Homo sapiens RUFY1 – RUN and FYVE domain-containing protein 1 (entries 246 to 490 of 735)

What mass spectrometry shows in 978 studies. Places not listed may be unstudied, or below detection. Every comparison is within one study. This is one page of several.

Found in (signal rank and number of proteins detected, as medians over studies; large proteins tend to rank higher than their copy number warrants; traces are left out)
SK-MEL-2 cells  no. 2000 of 6600 (1 study)
HLE-B3 cells  no. 1700 of 4600 (1 study)
chronic lymphocytic leukemia cells  no. 1500 of 3800 (3 studies, 1300 to 1800)
acute myeloid leukemia cells  no. 1600 of 4300 (1 study)
liver spheroids  no. 1900 of 5900 (1 study)
OVSAHO cells  no. 1800 of 5000 (1 study)
LNCaP AI cells  no. 2100 of 6700 (1 study)
A549 cells (Homo sapiens with Influenza A virus)  no. 2100 of 7100 (4 studies, 2100 to 2900)
aortic endothelial cells  no. 2000 of 6100 (2 studies, 1800 to 2100)
monocytes (Homo sapiens with Zika virus)  no. 1300 of 2800 (1 study)
temporal lobe  no. 1500 of 3800 (1 study)
T47D cells  no. 1700 of 4800 (7 studies, 1300 to 2900)
OVCAR-8 cells  no. 2000 of 6300 (2 studies, 1800 to 2200)
brain endothelial cells  no. 2300 of 8500 (1 study)
NCI-H929 cells  no. 2300 of 8500 (1 study)
Huh7 cells (Homo sapiens with Severe acute respiratory syndrome coronavirus 2)  no. 1900 of 5900 (2 studies, 1500 to 2400)
BT40 cells  no. 1700 of 4600 (1 study)
blood outgrowth endothelial cells  no. 2300 of 8300 (1 study)
differentiated neurons  no. 1400 of 3200 (1 study)
naive pluripotent stem cells  no. 1700 of 4300 (1 study)
Tig120 fibroblasts  no. 1500 of 3500 (1 study)
Hs 578T cells  no. 1900 of 5600 (2 studies, 1000 to 2800)
MDA-MB-468 cells  no. 1900 of 5600 (5 studies, 1500 to 2700)
cancer-associated fibroblasts  no. 2100 of 6700 (2 studies, 1600 to 2600)
neural stem cells  no. 2300 of 8400 (2 studies, 2200 to 2500)
MCF10A cells  no. 1900 of 5600 (9 studies, middle half 1600 to 2000)
Ewing sarcoma xenograft tumors (Homo sapiens with Mus musculus)  no. 1900 of 5600 (1 study)
skin organoid epidermis  no. 2200 of 7100 (1 study)
HPAF-II cells  no. 1600 of 3800 (2 studies, 1400 to 1800)
cultured breast cell line  no. 2200 of 6900 (1 study)
colorectal cancer organoids  no. 2000 of 6200 (3 studies, 1700 to 3000)
SNU-C5 cells  no. 2300 of 8000 (1 study)
K029A cells  no. 2100 of 6600 (1 study)
lung  no. 1700 of 4000 (8 studies, middle half 1400 to 2100)
BE(2)-C cells  no. 2200 of 7400 (1 study)
microglia  no. 2200 of 7200 (1 study)
BLM cells  no. 2300 of 7700 (1 study)
HFFF-TERT fibroblasts (Homo sapiens with human cytomegalovirus)  no. 2000 of 5800 (1 study)
Panc-1 cells  no. 2100 of 6200 (6 studies, 720 to 2300)
A375R cells  no. 2000 of 5600 (1 study)
BT-20 cells  no. 2000 of 6000 (2 studies, 1500 to 2600)
ovarian carcinoma  no. 1700 of 4400 (1 study)
2-cell embryo  no. 2100 of 6100 (1 study)
HUVEC  no. 2100 of 6500 (5 studies, 1800 to 2300)
cholangiocytes  no. 2300 of 7500 (1 study)
HaCaT cells  no. 2200 of 7100 (4 studies, 1300 to 2400)
liver metastasis  no. 2200 of 7000 (1 study)
esophagus  no. 1800 of 4600 (4 studies, 1400 to 2300)
ARPE-19 cells  no. 2200 of 6600 (2 studies, 1500 to 2800)
amnion  no. 1200 of 2100 (1 study)
coronary artery endothelial cells  no. 1800 of 4800 (2 studies, 1400 to 2300)
breast  no. 2100 of 5900 (3 studies, 1500 to 2800)
DLD-1 cells  no. 2400 of 7800 (4 studies, 1800 to 3400)
skin fibroblasts  no. 1700 of 4100 (7 studies, 860 to 2300)
A549 cells  no. 2200 of 6400 (23 studies, middle half 1700 to 2600)
iPSC-derived astrocytes (Homo sapiens with JC polyomavirus)  no. 2300 of 7600 (1 study)
HCA2 fibroblasts  no. 1200 of 2000 (1 study)
myospheres  no. 1300 of 2500 (1 study)
SK-MEL-147 cells  no. 2400 of 8000 (1 study)
GAMG cells  no. 2300 of 7000 (2 studies, 2100 to 2400)
bone marrow reticulocytes  no. 1100 of 1700 (1 study)
NCI-H292 cells  no. 2100 of 6000 (1 study)
adrenal gland  no. 2200 of 6300 (3 studies, 1200 to 2300)
HCT116 cells  no. 2200 of 6500 (20 studies, middle half 1800 to 2900)
endothelial colony forming cells  no. 2500 of 8300 (1 study)
brain microvascular endothelial cells  no. 1900 of 4900 (5 studies, 1700 to 2700)
HFF-1 cells  no. 2000 of 5400 (3 studies, 1600 to 3000)
skeletal muscle  no. 1900 of 4600 (2 studies, 1800 to 1900)
KM12SM cells  no. 2200 of 6700 (1 study)
22Rv1 cells  no. 2000 of 5600 (6 studies, 790 to 2700)
thyroid gland  no. 1800 of 4100 (2 studies, 1500 to 2000)
head and neck squamous cell carcinoma tumor  no. 2600 of 9200 (1 study)
DAOY cells  no. 2100 of 5900 (2 studies, 1600 to 2700)
neutrophils  no. 1500 of 2900 (5 studies, 1100 to 1900)
iPSC-derived astrocytes  no. 2300 of 6800 (4 studies, 1800 to 3200)
T cells  no. 1800 of 4200 (4 studies, 1300 to 2200)
breast tumor  no. 1900 of 4600 (5 studies, 990 to 2500)
melanoma  no. 2400 of 7300 (3 studies, 1300 to 3400)
KM12C cells  no. 2300 of 6800 (1 study)
blood  no. 1600 of 3400 (1 study)
dermal lymphatic endothelial cells  no. 1900 of 4600 (1 study)
trophectoderm-like cells  no. 2600 of 8600 (1 study)
H226 cells  no. 1600 of 3100 (1 study)
colon submucosa/wall  no. 1500 of 3000 (1 study)
gingival crevicular fluid (Homo sapiens with microbial community)  no. 1400 of 2500 (1 study)
spleen  no. 1600 of 3200 (1 study)
lung tumor  no. 1900 of 4700 (5 studies, 1600 to 2400)
OPM-2 cells  no. 2600 of 8100 (1 study)
vertebra  no. 2100 of 5700 (1 study)
SET-2 cells  no. 2200 of 5900 (1 study)
PNT1A cells  no. 2100 of 5300 (1 study)
H1299 cells  no. 2500 of 7500 (2 studies, 2400 to 2600)
HEK293T cells (Homo sapiens with Severe acute respiratory syndrome coronavirus 2)  no. 2100 of 5200 (1 study)
dental pulp stem cells  no. 1900 of 4400 (1 study)
colorectal tumor  no. 2200 of 6100 (3 studies, 2200 to 2900)
SK-N-SH cells (Homo sapiens with Japanese encephalitis virus)  no. 1600 of 3200 (1 study)
SU-DIPGXIII cells  no. 1500 of 2600 (1 study)
hESC-derived organoids  no. 2400 of 7200 (1 study)
carotid artery  no. 1300 of 2200 (1 study)
Jurkat cells  no. 2400 of 6700 (12 studies, middle half 1900 to 2800)
KM12 cells  no. 2200 of 5500 (2 studies, 820 to 3500)
HEK293T cells  no. 2200 of 5700 (37 studies, middle half 1800 to 2700)
prefrontal cortex  no. 2700 of 8500 (1 study)
hematopoietic stem cells  no. 1700 of 3500 (1 study)
SK-OV-3 cells  no. 1900 of 4400 (4 studies, 1100 to 2900)
iris  no. 1500 of 2800 (1 study)
fibroblasts  no. 2400 of 6800 (5 studies, 1300 to 3600)
urinary bladder  no. 2000 of 4600 (1 study)
colon mucosa  no. 2000 of 4600 (2 studies, 1800 to 2200)
gastric cancer cell lines  no. 2600 of 7500 (1 study)
DKFZ-BT66 cells  no. 2200 of 5700 (1 study)
skin tumor  no. 2400 of 6500 (1 study)
SiHa cells (Homo sapiens with Human papillomavirus type 16)  no. 1900 of 3900 (1 study)
UPMM2 cells  no. 1600 of 3000 (1 study)
KGN cells  no. 1900 of 4100 (3 studies, 1700 to 2100)
CD3+ T cells  no. 1700 of 3100 (1 study)
endothelial cells  no. 2000 of 4300 (1 study)
pancreas  no. 2400 of 6300 (2 studies, 1800 to 3000)
temporal artery  no. 1900 of 4200 (1 study)
NB1 cells  no. 2700 of 8300 (2 studies, 2300 to 3100)
HFF-1 cells (Homo sapiens with Monkeypox virus)  no. 1700 of 3000 (1 study)
bone marrow mesenchymal stromal cells  no. 2100 of 4800 (2 studies, 1500 to 2600)
midbrain organoids  no. 2400 of 6300 (1 study)
coronary artery smooth muscle cells  no. 1800 of 3600 (2 studies, 1500 to 2200)
SW480 cells  no. 2500 of 6900 (7 studies, 1600 to 3600)
A549 cells (Homo sapiens with Human adenovirus C serotype 5)  no. 2300 of 5600 (1 study)
kidney  no. 2000 of 4200 (4 studies, 1800 to 2000)
tonsil  no. 2200 of 5000 (1 study)
pelvis  no. 2300 of 5400 (1 study)
cartilage chondrocytes  no. 1700 of 3100 (1 study)
transplanted colon organoids  no. 2100 of 4700 (1 study)
SK-N-SH cells (Homo sapiens with West Nile virus)  no. 1700 of 3200 (1 study)
induced neurons  no. 2700 of 7600 (3 studies, 2000 to 3900)
GP2d cells  no. 2400 of 6200 (1 study)
endometrium  no. 1900 of 4000 (1 study)
stem cell-derived cerebral organoids  no. 2300 of 5600 (1 study)
colon goblet cells  no. 2500 of 6800 (1 study)
A431/CCKBR cells  no. 1800 of 3500 (1 study)
NCI-H2030 cells  no. 2300 of 5600 (2 studies, 2300 to 2400)
HUVEC-CS cells  no. 2400 of 5900 (1 study)
SK-N-SH cells  no. 1800 of 3300 (1 study)
regulatory T cells  no. 1700 of 3100 (1 study)
dermal microvascular endothelial cells  no. 2600 of 6700 (2 studies, 1500 to 3600)
MO3.13 cells  no. 1800 of 3200 (1 study)
WM239A cells  no. 2600 of 7200 (1 study)
CD4+ T cells  no. 2700 of 7700 (2 studies, 1600 to 3800)
K562 cells  no. 2500 of 6100 (21 studies, middle half 1800 to 3000)
JJN-3 cells  no. 2900 of 8400 (1 study)
KURAMOCHI cells  no. 2200 of 5100 (1 study)
iPSC-derived myoblasts  no. 2400 of 5700 (1 study)
HT-1080 cells  no. 2900 of 8500 (2 studies, 2700 to 3100)
D283 Med cells  no. 3100 of 9600 (1 study)
adrenal medulla  no. 1600 of 2400 (1 study)
colon organoids  no. 2300 of 5400 (2 studies, 1800 to 2800)
skin  no. 1900 of 3700 (7 studies, 1200 to 2200)
CD8+ T cells  no. 1600 of 2500 (2 studies, 1400 to 1800)
BT-474 cells  no. 2400 of 5800 (4 studies, 2200 to 3400)
myoblasts  no. 1800 of 3400 (1 study)
subcutaneous adipose tissue  no. 2200 of 4800 (2 studies, 1900 to 2500)
PC-3 cells  no. 2400 of 5800 (10 studies, middle half 2200 to 2700)
iPSC-derived cortical neurons  no. 2400 of 5500 (2 studies, 1800 to 2900)
UM-UC-3 cells  no. 2300 of 5200 (1 study)
RKO cells  no. 2500 of 5900 (7 studies, 770 to 2900)
epidermis  no. 1600 of 2400 (2 studies, 1400 to 1700)
glioma stem cells  no. 3000 of 8500 (2 studies, 2400 to 3500)
SNU-423 cells  no. 2600 of 6600 (1 study)
A549 cells (Homo sapiens with Influenza B virus)  no. 2300 of 5300 (1 study)
Caco-2 cells (Homo sapiens with Severe acute respiratory syndrome coronavirus 2)  no. 2300 of 5200 (3 studies, 1600 to 3700)
germinal vesicle oocytes  no. 2500 of 6000 (1 study)
medulloblastoma  no. 2800 of 7700 (2 studies, 2300 to 3400)
N/TERT-1 keratinocytes  no. 2700 of 6900 (1 study)
occipital artery  no. 2100 of 4200 (1 study)
Hs 766T cells  no. 1700 of 2700 (1 study)
triple-negative breast cancer cells  no. 1600 of 2300 (1 study)
EBC-1 cells  no. 2300 of 5000 (2 studies, 2000 to 2600)
NB4 cells  no. 2300 of 4900 (2 studies, 2000 to 2500)
HMC3 cells  no. 2900 of 8100 (2 studies, 2500 to 3300)
Flp-In 293 cells  no. 2900 of 7700 (1 study)
A375 cells  no. 2500 of 6100 (11 studies, middle half 2200 to 2800)
paraganglioma  no. 1900 of 3500 (1 study)
RT-112 cells  no. 1700 of 2600 (2 studies, 1600 to 1700)
iPSC-derived midbrain progenitor cells  no. 2700 of 6700 (1 study)
cerebral organoids  no. 2600 of 6100 (6 studies, 1500 to 3800)
HAP1 cells  no. 2800 of 7100 (10 studies, middle half 2600 to 3300)
sputum  no. 1700 of 2600 (1 study)
intestinal epithelial cell monolayers  no. 2400 of 5500 (1 study)
myoblasts (Homo sapiens with Zika virus)  no. 1900 of 3300 (1 study)
CD4+ CAR-T cells  no. 2400 of 5100 (1 study)
A431 cells  no. 2900 of 8000 (2 studies, 2500 to 3400)
granulosa cells  no. 2400 of 5200 (2 studies, 1900 to 2800)
pancreatic cancer cell lines  no. 2000 of 3500 (1 study)
neural progenitor cells  no. 2800 of 7300 (3 studies, 2100 to 2800)
LP-1 cells  no. 3000 of 8100 (1 study)
stem cell-derived islets  no. 2300 of 4700 (1 study)
liver sinusoidal endothelial cells  no. 2700 of 6800 (1 study)
enteroids  no. 2600 of 6300 (1 study)
LPS141 cells  no. 2700 of 6600 (1 study)
Hep3B2.1-7 cells  no. 2700 of 6600 (1 study)
RPE1 cells  no. 2400 of 5100 (2 studies, 2200 to 2600)
brain organoids (Homo sapiens with Oropouche virus)  no. 2400 of 5200 (1 study)
skull  no. 2400 of 5100 (1 study)
Huh7 cells  no. 2900 of 7500 (8 studies, middle half 2400 to 3500)
HBLAK cells  no. 1600 of 2400 (1 study)
conventional CD4+ T cells  no. 1800 of 3000 (1 study)
MKL-1 cells (Homo sapiens with Merkel cell polyomavirus)  no. 2100 of 3900 (1 study)
H460 cells  no. 2700 of 6500 (1 study)
colon  no. 2200 of 4400 (5 studies, 1400 to 2600)
A2780 cells  no. 2900 of 7300 (3 studies, 2100 to 3100)
AMO-1 cells  no. 2400 of 5300 (1 study)
embryonic stem cells  no. 3000 of 8100 (4 studies, 1200 to 4600)
hepatic stellate cells  no. 2700 of 6400 (1 study)
H1975 cells  no. 1900 of 3000 (1 study)
right atrium  no. 2500 of 5200 (2 studies, 1900 to 3000)
OCI cells  no. 1700 of 2600 (1 study)
HEK293 cells  no. 2800 of 6600 (39 studies, middle half 2000 to 3300)
adipose tissue mast cells  no. 1900 of 3000 (1 study)
induced hepatocytes  no. 2600 of 5900 (1 study)
AGS cells  no. 2500 of 5300 (3 studies, 1600 to 2700)
DKFZ-BT40 cells  no. 2600 of 5600 (1 study)
SK-BR-3 cells  no. 2600 of 5700 (2 studies, 2300 to 2800)
astrocytes  no. 2400 of 4800 (2 studies, 2300 to 2400)
iPS cells  no. 2900 of 7100 (2 studies)
astrocytes (Homo sapiens with Severe acute respiratory syndrome coronavirus 2)  no. 2600 of 5600 (1 study)
LNCaP cells  no. 2700 of 6300 (5 studies, 2100 to 2800)
OVCAR-3 cells  no. 3200 of 8700 (2 studies, 2600 to 3800)
anterior lens capsule  no. 2500 of 5500 (1 study)
cortical organoids  no. 2400 of 4900 (4 studies, 1700 to 4000)
bladder cancer cell lines  no. 2400 of 4900 (1 study)
neuroepithelial stem cells  no. 2000 of 3200 (1 study)
tumor pericytes  no. 2600 of 5600 (1 study)
cytotrophoblast progenitor cells  no. 1900 of 2900 (1 study)
SUIT-2 cells  no. 1700 of 2500 (1 study)
QH cells  no. 2100 of 3500 (1 study)
SeAx cells  no. 2000 of 3500 (1 study)
astrocytes (Homo sapiens with Human immunodeficiency virus 1 with Severe acute respiratory syndrome coronavirus 2)  no. 2600 of 5600 (1 study)
Merkel cell carcinoma xenograft tumor (Homo sapiens with Mus musculus)  no. 3600 of 11000 (1 study)
SCaBER cells  no. 2600 of 5400 (1 study)
OKF6/TERT1 cells  no. 2300 of 4100 (1 study)
kidney organoids  no. 2300 of 4200 (1 study)
skin mast cells  no. 1900 of 2900 (1 study)
proximal tubular epithelial cells  no. 2800 of 6400 (1 study)
brown adipocytes  no. 1900 of 3100 (1 study)
NCI-H1975 cells  no. 3100 of 7900 (1 study)
thoracic aorta  no. 2900 of 6800 (1 study)
olfactory neuroepithelial cells  no. 1900 of 2900 (1 study)